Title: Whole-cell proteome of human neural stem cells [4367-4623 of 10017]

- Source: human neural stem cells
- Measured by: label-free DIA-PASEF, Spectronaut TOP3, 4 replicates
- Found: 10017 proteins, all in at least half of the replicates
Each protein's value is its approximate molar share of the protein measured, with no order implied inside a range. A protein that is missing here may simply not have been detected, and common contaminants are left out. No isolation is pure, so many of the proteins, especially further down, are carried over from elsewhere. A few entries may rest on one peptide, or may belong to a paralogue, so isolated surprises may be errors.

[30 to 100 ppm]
Actin-related protein 3B (ACTR3B): usual location: cytoplasm and cytoskeleton; Adenosine deaminase (ADA): usual location: cell membrane and cell junction; Zinc finger protein AEBP2 (AEBP2): usual location: nucleus; ATPase family gene 2 protein homolog B (AFG2B): usual location: cytoplasm and cytoskeleton; Protein ELYS (AHCTF1): usual location: cytoplasm and nucleus; GDP-Man:Man(3)GlcNAc(2)-PP-Dol alpha-1,2-mannosyltransferase (ALG11): usual location: endoplasmic reticulum; Anaphase-promoting complex subunit 5 (ANAPC5): usual location: nucleus and cytoplasm; Ankyrin repeat domain-containing protein 66 (ANKRD66); AP-1 complex subunit sigma-1A (AP1S1): usual location: Golgi and cytoplasmic vesicle membrane; Amyloid beta precursor like protein 2 (APLP2): usual location: cell membrane and nucleus; Cotranscriptional regulator ARB2A (ARB2A): usual location: nucleus and cytoplasm; Rho GTPase-activating protein 39 (ARHGAP39): usual location: nucleus; Rho guanine nucleotide exchange factor 1 (ARHGEF1): usual location: cytoplasm and membrane.
Rho guanine nucleotide exchange factor 10 (ARHGEF10); ADP-ribosylation factor-like protein 15 (ARL15); ADP-ribosylation factor-like protein 5B (ARL5B); Arylsulfatase A (ARSA): usual location: endoplasmic reticulum and lysosome; Activating signal cointegrator 1 complex subunit 1 (ASCC1): usual location: nucleus; Cyclic AMP-dependent transcription factor ATF-2 (ATF2): usual location: nucleus and cytoplasm; ATPase inhibitor, mitochondrial (ATP5IF1): usual location: mitochondrion; ATP synthase mitochondrial F1 complex assembly factor 1 (ATPAF1): usual location: mitochondrion; ATP synthase mitochondrial F1 complex assembly factor 2 (ATPAF2): usual location: mitochondrion; Aurora kinase A (AURKA): usual location: cytoplasm and cytoskeleton; Tyrosine-protein kinase BAZ1B (BAZ1B): usual location: nucleus; BBSome complex member BBS7 (BBS7): usual location: cell projection and cilium membrane; Bcl-2-like protein 1 (BCL2L1): usual location: mitochondrion and cytoplasmic vesicle.
Lys-63-specific deubiquitinase BRCC36 (BRCC3): usual location: nucleus and cytoplasm; Bromodomain-containing protein 2 (BRD2): usual location: nucleus and chromosome; Mitotic checkpoint serine/threonine-protein kinase BUB1 (BUB1): usual location: nucleus and chromosome; Nuclear nucleic acid-binding protein C1D (C1D): usual location: nucleus and cytoplasm; Uncharacterized protein C1orf159 (C1orf159): usual location: membrane; Uncharacterized protein C1orf198 (C1orf198): usual location: cytoplasm; Calcium channel flower homolog (CACFD1): usual location: cell membrane and cytoplasmic vesicle; Voltage-dependent calcium channel subunit alpha-2/delta-2 (CACNA2D2): usual location: membrane; Coiled-coil domain-containing protein 160 (CCDC160); Coiled-coil domain-containing protein 180 (CCDC180); Coiled-coil domain-containing protein 22 (CCDC22): usual location: endosome and cytoplasm; Coiled-coil domain-containing protein 43 (CCDC43); Protein Daple (CCDC88C): usual location: cytoplasm and cell junction.
Cyclin-dependent kinase 11B (CDK11B): usual location: cytoplasm and nucleus; Centromere protein V (CENPV): usual location: chromosome and centromere; N-chimaerin (CHN1); Conserved oligomeric Golgi complex subunit 4 (COG4): usual location: cytoplasm and cytosol; COMM domain-containing protein 1 (COMMD1): usual location: nucleus and cytoplasm; COP9 signalosome complex subunit 7a (COPS7A): usual location: cytoplasm and nucleus; Cytochrome c oxidase subunit 7A2-like, mitochondrial (COX7A2L): usual location: mitochondrion; Serine/threonine-protein phosphatase CPPED1 (CPPED1): usual location: cytoplasm; RNA polymerase II subunit A C-terminal domain phosphatase (CTDP1): usual location: nucleus and cytoplasm; Protein CUSTOS (CUSTOS): usual location: nucleus; Cysteine and histidine-rich protein 1 (CYHR1); Cytochrome P450 2J2 (CYP2J2): usual location: endoplasmic reticulum and microsome membrane; DENN domain-containing protein 4C (DENND4C): usual location: cytoplasmic vesicle membrane and cell membrane.
Decreased expression in renal and prostate cancer protein (DERPC): usual location: nucleus; Microprocessor complex subunit DGCR8 (DGCR8): usual location: nucleus and nucleolus; Putative pre-mRNA-splicing factor ATP-dependent RNA helicase DHX32 (DHX32): usual location: nucleus and mitochondrion; DnaJ homolog subfamily B member 6 (DNAJB6): usual location: cytoplasm and perinuclear region; DnaJ homolog subfamily C member 1 (DNAJC1): usual location: endoplasmic reticulum and nucleus; tRNA-dihydrouridine(20) synthase [NAD(P)+]-like (DUS2): usual location: cytoplasm and endoplasmic reticulum; tRNA-dihydrouridine(47) synthase [NAD(P)(+)]-like (DUS3L); Cytoplasmic dynein 2 intermediate chain 2 (DYNC2I2): usual location: cytoplasm and cytoskeleton; Dual specificity tyrosine-phosphorylation-regulated kinase 1A (DYRK1A): usual location: nucleus; Endothelin-converting enzyme 1 (ECE1): usual location: cell membrane; Polycomb protein EED (EED): usual location: nucleus and chromosome; Eukaryotic translation initiation factor 2D (EIF2D): usual location: cytoplasm; Endonuclease domain-containing 1 protein (ENDOD1): usual location: secreted.
Bis(5'-adenosyl)-triphosphatase ENPP4 (ENPP4): usual location: cell membrane; ETS domain-containing transcription factor ERF (ERF): usual location: nucleus; Exocyst complex component 2 (EXOC2): usual location: midbody and midbody ring; Protein FAM107B (FAM107B); Protein FAM133B (FAM133B); Glycosaminoglycan xylosylkinase (FAM20B): usual location: Golgi; Protein FAM98A (FAM98A); Tissue alpha-L-fucosidase (FUCA1): usual location: lysosome; Frizzled-5 (FZD5): usual location: cell membrane and Golgi; Gigaxonin (GAN): usual location: cytoplasm and cytoskeleton; 2-amino-3-ketobutyrate coenzyme A ligase, mitochondrial (GCAT): usual location: mitochondrion and nucleus; Gem-associated protein 8 (GEMIN8): usual location: nucleus and gem; Guided entry of tail-anchored proteins factor 1 (GET1): usual location: endoplasmic reticulum.
Gap junction alpha-1 protein (GJA1): usual location: cell membrane and cell junction; Guanine nucleotide-binding protein subunit alpha-12 (GNA12): usual location: cell membrane and lateral cell membrane; Golgi SNAP receptor complex member 1 (GOSR1): usual location: Golgi; GPN-loop GTPase 3 (GPN3); Alanine aminotransferase 2 (GPT2); General transcription factor IIH subunit 3 (GTF2H3): usual location: nucleus; GTP-binding protein 10 (GTPBP10): usual location: nucleus and nucleolus; Putative GTP-binding protein 6 (GTPBP6); Glycogenin-1 (GYG1): usual location: cytoplasm and nucleus; HAUS augmin-like complex subunit 1 (HAUS1): usual location: cytoplasm and cytoskeleton; Histone deacetylase 8 (HDAC8): usual location: nucleus and chromosome; HIRA-interacting protein 3 (HIRIP3): usual location: nucleus; High mobility group protein HMGI-C (HMGA2): usual location: nucleus.
Hydroxymethylglutaryl-CoA lyase, mitochondrial (HMGCL): usual location: mitochondrion and peroxisome; Inositol monophosphatase 2 (IMPA2): usual location: cytoplasm; Protein IMPACT (IMPACT): usual location: cytoplasm; Inhibitor of growth protein 1 (ING1): usual location: nucleus; INO80 complex subunit C (INO80C): usual location: nucleus; Inositol polyphosphate-5-phosphatase A (INPP5A): usual location: cell membrane and cell projection; IQ motif and SEC7 domain-containing protein 1 (IQSEC1): usual location: cytoplasm and nucleus; Isochorismatase domain-containing protein 2 (ISOC2): usual location: cytoplasm and nucleus; E3 ubiquitin-protein ligase Itchy homolog (ITCH): usual location: cell membrane and cytoplasm; Inositol 1,4,5-trisphosphate-gated calcium channel ITPR1 (ITPR1): usual location: endoplasmic reticulum and cytoplasmic vesicle; Dyslexia-associated protein KIAA0319-like protein (KIAA0319L): usual location: cytoplasmic granule membrane and Golgi; Uncharacterized protein KIAA0930 (KIAA0930); Uncharacterized protein KIAA2013 (KIAA2013): usual location: membrane.
Histone-lysine N-methyltransferase 2A (KMT2A): usual location: nucleus; Serine beta-lactamase-like protein LACTB, mitochondrial (LACTB): usual location: mitochondrion; Leptin receptor overlapping transcript-like 1 (LEPROTL1): usual location: membrane; Lengsin (LGSN); Leucine-rich repeat neuronal protein 1 (LRRN1): usual location: membrane; Latexin (LXN): usual location: cytoplasm; Protein MAK16 homolog (MAK16): usual location: nucleus and nucleolus; Mucosa-associated lymphoid tissue lymphoma translocation protein 1 (MALT1): usual location: cytoplasm and perinuclear region; Mitogen-activated protein kinase kinase kinase 7 (MAP3K7): usual location: cytoplasm and cell membrane; MAP kinase-activated protein kinase 2 (MAPKAPK2): usual location: cytoplasm and nucleus; MAP kinase-activated protein kinase 3 (MAPKAPK3): usual location: nucleus and cytoplasm; Protein MCM10 homolog (MCM10): usual location: nucleus; Microspherule protein 1 (MCRS1): usual location: nucleus and nucleolus.
Chromatin modification-related protein MEAF6 (MEAF6): usual location: nucleus and nucleolus; Mediator of RNA polymerase II transcription subunit 11 (MED11): usual location: nucleus; Mediator of RNA polymerase II transcription subunit 15 (MED15): usual location: cytoplasm and nucleus; Maternal embryonic leucine zipper kinase (MELK): usual location: cell membrane; Methyltransferase-like 26 (METTL26); Mitofusin-1 (MFN1): usual location: mitochondrion and cytoplasm; E3 ubiquitin-protein ligase makorin-2 (MKRN2): usual location: cytoplasm and nucleus; M-phase phosphoprotein 6 (MPHOSPH6): usual location: nucleus and nucleolus; MORF4 family-associated protein 1 (MRFAP1): usual location: nucleus and cytoplasm; Large ribosomal subunit protein mL44 (MRPL44): usual location: mitochondrion; Mitochondrial fission regulator 2 (MTFR2): usual location: mitochondrion; Phosphatidylinositol-3,5-bisphosphate 3-phosphatase MTMR4 (MTMR4): usual location: early endosome membrane and recycling endosome membrane; Phosphatidylinositol-3,5-bisphosphate 3-phosphatase MTMR6 (MTMR6): usual location: cytoplasm and endoplasmic reticulum.
Myotubularin-related protein 9 (MTMR9): usual location: cytoplasm and cell projection; Myelin transcription factor 1-like protein (MYT1L): usual location: nucleus and chromosome; Nuclear prelamin A recognition factor (NARF): usual location: nucleus; Condensin-2 complex subunit G2 (NCAPG2): usual location: nucleus; Nuclear distribution protein nudE homolog 1 (NDE1): usual location: cytoplasm and cytoskeleton; Protein kinase C-binding protein NELL2 (NELL2): usual location: secreted; MKI67 FHA domain-interacting nucleolar phosphoprotein (NIFK): usual location: nucleus and nucleolus; Protein NipSnap homolog 2 (NIPSNAP2): usual location: mitochondrion; Nischarin (NISCH): usual location: cell membrane and cytoplasm; Nitric oxide-associated protein 1 (NOA1): usual location: mitochondrion; COUP transcription factor 2 (NR2F2): usual location: nucleus; NUAK family SNF1-like kinase 1 (NUAK1): usual location: nucleus and cytoplasm; NEDD8 ultimate buster 1 (NUB1): usual location: nucleus.
Diphosphoinositol polyphosphate phosphohydrolase 3-alpha (NUDT10): usual location: cytoplasm; FMR1-interacting protein NUFIP1 (NUFIP1): usual location: nucleus; Protein NYNRIN (NYNRIN): usual location: membrane; Oxysterol-binding protein-related protein 9 (OSBPL9): usual location: late endosome membrane and Golgi; Protein OSCP1 (OSCP1): usual location: basal cell membrane; tRNA N6-adenosine threonylcarbamoyltransferase, mitochondrial (OSGEPL1): usual location: mitochondrion; Prolyl 4-hydroxylase subunit alpha-2 (P4HA2): usual location: endoplasmic reticulum; Poly(A) polymerase gamma (PAPOLG): usual location: nucleus; Programmed cell death protein 2-like (PDCD2L); Phosducin-like protein (PDCL): usual location: cell projection and cilium; High affinity cGMP-specific 3',5'-cyclic phosphodiesterase 9A (PDE9A): usual location: cell projection and ruffle membrane; PDZ domain-containing protein 11 (PDZD11): usual location: secreted and cytoplasm; Phytanoyl-CoA hydroxylase-interacting protein-like (PHYHIPL).
E3 SUMO-protein ligase PIAS2 (PIAS2): usual location: nucleus and pml body; GPI-anchor transamidase component PIGU (PIGU): usual location: endoplasmic reticulum; Phosphatidylinositol 4-phosphate 3-kinase C2 domain-containing subunit beta (PIK3C2B): usual location: microsome and cell membrane; Plakophilin-4 (PKP4): usual location: cell junction and desmosome; Pleckstrin homology domain-containing family G member 6 (PLEKHG6): usual location: cell projection and microvillus; Myelin proteolipid protein (PLP1): usual location: cell membrane and myelin membrane; Paraneoplastic antigen Ma1 (PNMA1): usual location: nucleus and nucleolus; Protein O-linked-mannose beta-1,4-N-acetylglucosaminyltransferase 2 (POMGNT2): usual location: endoplasmic reticulum; POTE ankyrin domain family member E (POTEE); Proline-rich protein 12 (PRR12): usual location: nucleus and postsynaptic density; Tyrosine-protein phosphatase non-receptor type 9 (PTPN9): usual location: cytoplasm; Receptor-type tyrosine-protein phosphatase S (PTPRS): usual location: cell membrane and cell projection; PX domain-containing protein kinase-like protein (PXK): usual location: cytoplasm and cell membrane.
Sulfhydryl oxidase 2 (QSOX2): usual location: membrane and secreted; Ras-related protein Rab-32 (RAB32): usual location: mitochondrion and cytoplasmic vesicle; Ras-related protein Rab-3B (RAB3B): usual location: cell membrane and Golgi; Ras-related C3 botulinum toxin substrate 3 (RAC3): usual location: cytoplasm and endomembrane system; Cell cycle checkpoint protein RAD1 (RAD1): usual location: nucleus; Ras-related protein Rap-1b (RAP1B): usual location: cell membrane and cytoplasm; Ras association domain-containing protein 8 (RASSF8); REST corepressor 3 (RCOR3): usual location: nucleus; DNA-binding protein RFX2 (RFX2): usual location: nucleus and cytoplasm; Ribonuclease H2 subunit B (RNASEH2B): usual location: nucleus; Ribonuclease T2 (RNASET2): usual location: secreted and lysosome; E3 ubiquitin-protein ligase RNF213 (RNF213): usual location: cytoplasm and cytosol; E3 ubiquitin-protein ligase RNF220 (RNF220): usual location: cytoplasm and nucleus.
X-linked retinitis pigmentosa GTPase regulator (RPGR): usual location: cytoplasm and cytoskeleton; Ribosomal protein uL30-like (RPL7L1); Ribonuclease P protein subunit p38 (RPP38): usual location: nucleus and nucleolus; Ribosomal RNA-processing protein 7 homolog A (RRP7A): usual location: nucleus and nucleolus; Small COPII coat GTPase SAR1B (SAR1B): usual location: endoplasmic reticulum and Golgi; Protein SCAI (SCAI): usual location: membrane and nucleus; S phase cyclin A-associated protein in the endoplasmic reticulum (SCAPER): usual location: endoplasmic reticulum and nucleus; Stromal cell-derived factor 2-like protein 1 (SDF2L1): usual location: endoplasmic reticulum; Serpin B7 (SERPINB7): usual location: cytoplasm; Histone-lysine N-methyltransferase SETMAR (SETMAR): usual location: nucleus and chromosome; SH3 domain-binding glutamic acid-rich-like protein 2 (SH3BGRL2): usual location: nucleus; SH3 domain and tetratricopeptide repeat-containing protein 1 (SH3TC1); Leucine-rich repeat protein SHOC-2 (SHOC2): usual location: cytoplasm and nucleus.
Long-chain fatty acid transport protein 4 (SLC27A4): usual location: endoplasmic reticulum; Choline transporter-like protein 2 (SLC44A2): usual location: cell membrane and mitochondrion; Mothers against decapentaplegic homolog 5 (SMAD5): usual location: cytoplasm and nucleus; Stromal membrane-associated protein 1 (SMAP1): usual location: cell membrane; Stromal membrane-associated protein 2 (SMAP2): usual location: cytoplasm; SWI/SNF-related matrix-associated actin-dependent regulator of chromatin subfamily D member 2 (SMARCD2): usual location: nucleus; U4/U6.U5 small nuclear ribonucleoprotein 27 kDa protein (SNRNP27): usual location: nucleus; Sorting nexin-15 (SNX15): usual location: cytoplasm and membrane; Sorting nexin-17 (SNX17): usual location: cytoplasm and early endosome; Spermatogenesis-associated serine-rich protein 2 (SPATS2): usual location: cytoplasm; Cytospin-B (SPECC1): usual location: nucleus and membrane; Signal transducer and activator of transcription 2 (STAT2): usual location: cytoplasm and nucleus; STING ER exit protein (STEEP1): usual location: cytoplasm and endoplasmic reticulum.
Syntaxin-6 (STX6): usual location: Golgi and recycling endosome membrane; Transcription initiation factor TFIID subunit 5 (TAF5): usual location: nucleus; Transcription factor E2-alpha (TCF3): usual location: nucleus; Rho guanine nucleotide exchange factor TIAM1 (TIAM1): usual location: cell junction and cell membrane; Transducin-like enhancer protein 1 (TLE1): usual location: nucleus; Transmembrane 9 superfamily member 1 (TM9SF1): usual location: lysosome and cytoplasmic vesicle; Tomoregulin-1 (TMEFF1): usual location: cell membrane; Transmembrane protein 14C (TMEM14C): usual location: mitochondrion; Transmembrane protein 161A (TMEM161A): usual location: membrane; Transmembrane protein 230 (TMEM230): usual location: membrane and Golgi; Transmembrane protein 65 (TMEM65): usual location: cell membrane and mitochondrion; Transmembrane protein 87A (TMEM87A): usual location: cell membrane and Golgi; Tensin-3 (TNS3): usual location: cell junction and focal adhesion.
DNA topoisomerase 2-beta (TOP2B): usual location: nucleus and nucleolus; Apoptosis-stimulating of p53 protein 2 (TP53BP2): usual location: cytoplasm and perinuclear region; Tuberin (TSC2): usual location: lysosome and cytoplasm; tRNA-splicing endonuclease subunit Sen2 (TSEN2): usual location: nucleus and nucleolus; Tetraspanin-13 (TSPAN13): usual location: membrane; Tetraspanin-31 (TSPAN31): usual location: membrane; Pre-rRNA-processing protein TSR2 homolog (TSR2); Ubiquitin-conjugating enzyme E2 Q1 (UBE2Q1): usual location: nucleus and cell projection; Ceramide glucosyltransferase (UGCG): usual location: Golgi; Regulator of nonsense transcripts 2 (UPF2): usual location: cytoplasm and perinuclear region; Ubiquinol-cytochrome-c reductase complex assembly factor 3 (UQCC3): usual location: mitochondrion; Nucleolar pre-ribosomal-associated protein 1 (URB1): usual location: nucleus and nucleolus; Ubiquitin carboxyl-terminal hydrolase 13 (USP13): usual location: cytoplasm.
Ubiquitin carboxyl-terminal hydrolase 15 (USP15): usual location: cytoplasm and nucleus; Vascular endothelial zinc finger 1 (VEZF1): usual location: nucleus; Vacuole membrane protein 1 (VMP1): usual location: endoplasmic reticulum and cell membrane; Vacuolar protein sorting-associated protein 11 homolog (VPS11): usual location: endosome and late endosome membrane; Intermembrane lipid transfer protein VPS13C (VPS13C): usual location: mitochondrion and lipid droplet; Vesicle transport through interaction with t-SNAREs homolog 1A (VTI1A): usual location: cytoplasmic vesicle and Golgi; Tryptophan--tRNA ligase, mitochondrial (WARS2): usual location: mitochondrion; WW domain-binding protein 2 (WBP2): usual location: cytoplasm and nucleus; WD repeat-containing protein 37 (WDR37): usual location: cytoplasm and nucleus; WD repeat-containing protein 41 (WDR41): usual location: cytoplasm; Serine/threonine-protein kinase WNK3 (WNK3): usual location: cytoplasm; Protein YIF1A (YIF1A): usual location: endoplasmic reticulum and Golgi; 3'-5' RNA helicase YTHDC2 (YTHDC2): usual location: cytoplasm and perinuclear region.
Zinc finger and BTB domain-containing protein 1 (ZBTB1): usual location: nucleus and nucleoplasm; Zinc finger and BTB domain-containing protein 39 (ZBTB39): usual location: nucleus; Zinc finger C2HC domain-containing protein 1A (ZC2HC1A); Zinc finger CCCH domain-containing protein 13 (ZC3H13): usual location: nucleus and nucleoplasm; Palmitoyltransferase ZDHHC13 (ZDHHC13): usual location: Golgi and cytoplasmic vesicle membrane; Zinc finger protein 260 (ZNF260): usual location: nucleus; Zinc finger protein 423 (ZNF423): usual location: nucleus; Zinc finger protein 593 (ZNF593): usual location: nucleus and nucleolus; Zinc finger protein 644 (ZNF644): usual location: nucleus; Zinc finger protein 93 (ZNF93): usual location: nucleus.